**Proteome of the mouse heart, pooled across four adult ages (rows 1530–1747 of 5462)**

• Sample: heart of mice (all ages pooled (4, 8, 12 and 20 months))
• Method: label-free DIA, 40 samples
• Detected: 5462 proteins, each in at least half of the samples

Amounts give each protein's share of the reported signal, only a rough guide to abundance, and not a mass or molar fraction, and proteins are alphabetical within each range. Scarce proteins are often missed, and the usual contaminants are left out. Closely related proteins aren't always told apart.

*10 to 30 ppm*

| Symbol | Protein name |
| --- | --- |
| 2210010C04Rik | RIKEN cDNA 2210010C04 gene |
| Abhd10 | Palmitoyl-protein thioesterase ABHD10, mitochondrial |
| Abhd14b | Putative protein-lysine deacylase ABHD14B |
| Acsf3 | Malonate--CoA ligase ACSF3, mitochondrial |
| Acy1 | Aminoacylase-1 |
| Afg1l | AFG1-like ATPase |
| Aga | N(4)-(beta-N-acetylglucosaminyl)-L-asparaginase |
| Ahcyl1 | S-adenosylhomocysteine hydrolase-like protein 1 |
| Aimp1 | Aminoacyl tRNA synthase complex-interacting multifunctional protein 1 |
| Aldh1l2 | Mitochondrial 10-formyltetrahydrofolate dehydrogenase |
| Aldh9a1 | 4-trimethylaminobutyraldehyde dehydrogenase |
| Alpl | Alkaline phosphatase, tissue-nonspecific isozyme |
| Anxa4 | Annexin A4 |
| Aoc3 | Amine oxidase [copper-containing] 3 |
| Ap1b1 | AP-1 complex subunit beta-1 |
| Ap2a1 | AP-2 complex subunit alpha-1 |
| Ap2s1 | AP-2 complex subunit sigma |
| Apeh | Acylamino-acid-releasing enzyme |
| Apoc1 | Apolipoprotein C-I |
| Arpc5 | Actin-related protein 2/3 complex subunit 5 |
| Aspn | Asporin |
| Atp6v1b2 | V-type proton ATPase subunit B, brain isoform |
| Baz1b | Tyrosine-protein kinase BAZ1B |
| Ca1 | Carbonic anhydrase 1 |
| Ca14 | Carbonic anhydrase 14 |
| Cab39 | Calcium-binding protein 39 |
| Cab39l | Calcium-binding protein 39-like |
| Cald1 | Caldesmon 1 |
| Camk2a | Calcium/calmodulin-dependent protein kinase type II subunit alpha |
| Cand1 | Cullin-associated NEDD8-dissociated protein 1 |
| Caprin1 | Caprin-1 |
| Cars2 | Probable cysteine--tRNA ligase, mitochondrial |
| Cavin3 | Caveolae-associated protein 3 |
| Cbx3 | Chromobox protein homolog 3 |
| Cd38 | ADP-ribosyl cyclase/cyclic ADP-ribose hydrolase 1 |
| Cdh5 | Cadherin-5 |
| Cenpv | Centromere protein V |
| Cfd | Complement factor D |
| Chchd6 | MICOS complex subunit Mic25 |
| Ckap4 | Cytoskeleton-associated protein 4 |
| Clta | Clathrin light chain A |
| Cnn1 | Calponin-1 |
| Cops5 | COP9 signalosome complex subunit 5 |
| Coro1b | Coronin-1B |
| Coro1c | Coronin-1C |
| Cpne3 | Copine-3 |
| Cpped1 | Serine/threonine-protein phosphatase CPPED1 |
| Creg1 | Protein CREG1 |
| Cse1l | Exportin-2 |
| Csl | Citrate synthase |
| Csnk2b | Casein kinase II subunit beta |
| Cstb | Cystatin-B |
| Cyct | Cytochrome c, testis-specific |
| Dad1 | Dolichyl-diphosphooligosaccharide--protein glycosyltransferase subunit DAD1 |
| Dctn3 | Dynactin subunit 3 |
| Ddah2 | Putative hydrolase DDAH2 |
| Denr | Density-regulated protein |
| Dhrs7b | Dehydrogenase/reductase SDR family member 7B |
| Dtd1 | D-aminoacyl-tRNA deacylase 1 |
| Ecpas | Proteasome adapter and scaffold protein ECM29 |
| Eea1 | Early endosome antigen 1 |
| Eif4g2 | Eukaryotic translation initiation factor 4 gamma 2 |
| Eif5 | Eukaryotic translation initiation factor 5 |
| Eprs1 | Bifunctional glutamate/proline--tRNA ligase |
| Erp29 | Endoplasmic reticulum resident protein 29 |
| Erp44 | Endoplasmic reticulum resident protein 44 |
| Etf1 | Eukaryotic peptide chain release factor subunit 1 |
| F2 | Prothrombin |
| Fdxr | NADPH:adrenodoxin oxidoreductase, mitochondrial |
| Flad1 | FAD synthase |
| Flnb | Filamin-B |
| Flot2 | Flotillin-2 |
| Fsd2 | Fibronectin type III and SPRY domain-containing protein 2 |
| Gadd45gip1 | Large ribosomal subunit protein mL64 |
| Galm | Galactose mutarotase |
| Gda | Guanine deaminase |
| Ggct | Gamma-glutamylcyclotransferase |
| Gimap4 | GTPase IMAP family member 4 |
| Gna13 | Guanine nucleotide-binding protein subunit alpha-13 |
| Grsf1 | G-rich sequence factor 1 |
| Gsta3 | Glutathione S-transferase A3 |
| Hint3 | Adenosine 5'-monophosphoramidase HINT3 |
| Hmgb3 | High mobility group protein B3 |
| Hnrnpa0 | Heterogeneous nuclear ribonucleoprotein A0 |
| Iah1 | Isoamyl acetate-hydrolyzing esterase 1 homolog |
| Ide | Insulin-degrading enzyme |
| Ifitm3 | Interferon-induced transmembrane protein 3 |
| Igkv5-39 | Immunoglobulin kappa variable 5-39 |
| Igkv6-15 | Immunoglobulin kappa variable 6-15 |
| Igkv8-30 | Immunoglobulin kappa chain variable 8-30 |
| Isca1 | Iron-sulfur cluster assembly 1 homolog, mitochondrial |
| Itga1 | Integrin alpha-1 |
| Itih2 | Inter-alpha-trypsin inhibitor heavy chain H2 |
| Itih4 | Inter alpha-trypsin inhibitor, heavy chain 4 |
| Kif5b | Kinesin-1 heavy chain |
| Kpna1 | Importin subunit alpha-5 |
| Lactb2 | Endoribonuclease LACTB2 |
| Lancl1 | Glutathione S-transferase LANCL1 |
| Ldhd | Probable D-lactate dehydrogenase, mitochondrial |
| Lgmn | Legumain |
| Lnpk | Endoplasmic reticulum junction formation protein lunapark |
| Lrrc59 | Leucine-rich repeat-containing protein 59 |
| Lsm2 | U6 snRNA-associated Sm-like protein LSm2 |
| Lsm3 | U6 snRNA-associated Sm-like protein LSm3 |
| Lsmem2 | Leucine-rich single-pass membrane protein 2 |
| Macroh2a2 | Core histone macro-H2A.2 |
| Map3k20 | Mitogen-activated protein kinase kinase kinase 20 |
| Mapre1 | Microtubule-associated protein RP/EB family member 1 |
| Matr3 | Matrin-3 |
| Mcam | Cell surface glycoprotein MUC18 |
| Mcat | Malonyl-CoA-acyl carrier protein transacylase, mitochondrial |
| Mecp2 | Methyl-CpG-binding protein 2 |
| Memo1 | Protein MEMO1 |
| Metap1 | Methionine aminopeptidase 1 |
| Mettl7a1 | Methyltransferase-like 7A1 |
| Mfge8 | Lactadherin |
| Mlec | Malectin |
| Mpv17 | Mitochondrial inner membrane protein Mpv17 |
| Mrpl18 | Large ribosomal subunit protein uL18m |
| Mrpl41 | Large ribosomal subunit protein mL41 |
| Mrpl46 | Large ribosomal subunit protein mL46 |
| Mrpl55 | Large ribosomal subunit protein mL55 |
| Mrps15 | Small ribosomal subunit protein uS15m |
| Mrps22 | Small ribosomal subunit protein mS22 |
| Mrps5 | Small ribosomal subunit protein uS5m |
| Mrps9 | Small ribosomal subunit protein uS9m |
| Mtch1 | Mitochondrial carrier homolog 1 |
| Mup18/Mup6/Mup11 | Major urinary protein 18 |
| Myh1 | Myosin-1 |
| Myh11 | Myosin-11 |
| Myo1c | Unconventional myosin-Ic |
| Myzap | Myocardial zonula adherens protein |
| Nars1 | Asparagine--tRNA ligase, cytoplasmic |
| Npc2 | NPC intracellular cholesterol transporter 2 |
| Npepl1 | Probable aminopeptidase NPEPL1 |
| Nploc4 | Nuclear protein localization protein 4 homolog |
| Nsf | Vesicle-fusing ATPase |
| Nudc | Nuclear migration protein nudC |
| Nudt19 | Acyl-coenzyme A diphosphatase NUDT19 |
| Nup155 | Nuclear pore complex protein Nup155 |
| Osbp | Oxysterol-binding protein 1 |
| Oxnad1 | Oxidoreductase NAD-binding domain-containing protein 1 |
| P4ha1 | Prolyl 4-hydroxylase subunit alpha-1 |
| Pam | Peptidyl-glycine alpha-amidating monooxygenase |
| Parva | Alpha-parvin |
| Pcyt1a | Choline-phosphate cytidylyltransferase A |
| Pdk4 | [Pyruvate dehydrogenase (acetyl-transferring)] kinase isozyme 4, mitochondrial |
| Pdp1 | [Pyruvate dehydrogenase [acetyl-transferring]]-phosphatase 1, mitochondrial |
| Pdxk | Pyridoxal kinase |
| Pecam1 | Platelet endothelial cell adhesion molecule |
| Pfdn2 | Prefoldin subunit 2 |
| Pfkfb2 | 6-phosphofructo-2-kinase/fructose-2,6-bisphosphatase 2 |
| Pgrmc2 | Membrane-associated progesterone receptor component 2 |
| Phyhd1 | Phytanoyl-CoA dioxygenase domain-containing protein 1 |
| Pitpna | Phosphatidylinositol transfer protein alpha isoform |
| Plaa | Phospholipase A-2-activating protein |
| Plin2 | Perilipin-2 |
| Ppp2r2a | Serine/threonine-protein phosphatase 2A 55 kDa regulatory subunit B alpha isoform |
| Preb | Guanine nucleotide-exchange factor SEC12 |
| Prmt5 | Protein arginine N-methyltransferase 5 |
| Prob1 | Proline-rich basic protein 1 |
| Prxl2a | Peroxiredoxin-like 2A |
| Psmd6 | 26S proteasome non-ATPase regulatory subunit 6 |
| Ptgds | Prostaglandin-H2 D-isomerase |
| QNG1 | Queuosine 5'-phosphate N-glycosylase/hydrolase |
| Rab5c | Ras-related protein Rab-5C |
| Rad23a | UV excision repair protein RAD23 homolog A |
| Rbbp9 | Serine hydrolase RBBP9 |
| Rbmx | RNA-binding motif protein, X chromosome |
| Rcsd1 | CapZ-interacting protein |
| Rdh14 | Retinol dehydrogenase 14 |
| Rhot2 | Mitochondrial Rho GTPase 2 |
| Rpl28 | Large ribosomal subunit protein eL28 |
| Rpl3 | Large ribosomal subunit protein uL3 |
| Sacm1l | Phosphatidylinositol-3-phosphatase SAC1 |
| Sec22b | Vesicle-trafficking protein SEC22b |
| Sec23a | Protein transport protein Sec23A |
| Set | Protein SET |
| Sh3kbp1 | SH3 domain-containing kinase-binding protein 1 |
| Slc25a22 | Mitochondrial glutamate carrier 1 |
| Smim8 | Small integral membrane protein 8 |
| Sms | Spermine synthase |
| Smtn | Smoothelin |
| Sncg | Gamma-synuclein |
| Snd1 | Staphylococcal nuclease domain-containing protein 1 |
| Snrpd2 | Small nuclear ribonucleoprotein Sm D2 |
| Snrpg | Small nuclear ribonucleoprotein G |
| Snx3 | Sorting nexin-3 |
| Spg7 | Mitochondrial inner membrane m-AAA protease component paraplegin |
| Srsf2 | Serine/arginine-rich splicing factor 2 |
| Ssr4 | Translocon-associated protein subunit delta |
| Steap3 | Metalloreductase STEAP3 |
| Stoml2 | Stomatin-like protein 2, mitochondrial |
| Sub1 | Activated RNA polymerase II transcriptional coactivator p15 |
| Svil | Supervillin |
| Syn3 | Synapsin-3 |
| Synj2bp | Synaptojanin-2-binding protein |
| Tacc2 | Transforming acidic coiled-coil-containing protein 2 |
| Tardbp | TAR DNA-binding protein 43 |
| Tars1 | Threonine--tRNA ligase 1, cytoplasmic |
| Tecr | Very-long-chain enoyl-CoA reductase |
| Timm17b | Mitochondrial import inner membrane translocase subunit Tim17-B |
| Timm23 | Mitochondrial import inner membrane translocase subunit Tim23 |
| Tinagl1 | Tubulointerstitial nephritis antigen-like |
| Tmem11 | Transmembrane protein 11, mitochondrial |
| Tmx3 | Protein disulfide-isomerase TMX3 |
| Tom1l2 | TOM1-like protein 2 |
| Tppp | Tubulin polymerization-promoting protein |
| Tra2b | Transformer-2 protein homolog beta |
| Trim28 | Transcription intermediary factor 1-beta |
| Trim46 | Tripartite motif-containing protein 46 |
| Trmt112 | Multifunctional methyltransferase subunit TRM112-like protein |
| Uba3 | NEDD8-activating enzyme E1 catalytic subunit |
| Ubap2l | Ubiquitin-associated protein 2-like |
| Ubqln2 | Ubiquilin-2 |
| Wbp2 | WW domain-binding protein 2 |
| Yap1 | Transcriptional coactivator YAP1 |
| Ybx3 | Y-box-binding protein 3 |